**DPP7 Dipeptidyl peptidase 7 in Felis catus**

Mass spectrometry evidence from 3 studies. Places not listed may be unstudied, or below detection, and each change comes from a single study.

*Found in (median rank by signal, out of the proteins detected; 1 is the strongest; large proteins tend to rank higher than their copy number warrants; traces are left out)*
- connective tissue [rank 560 of 1800 (1 study)]
- oocytes [rank 1300 of 3200 (1 study)]
- renal cortex [rank 1400 of 2600 (1 study)]
- renal medulla [rank 1700 of 2400 (1 study)]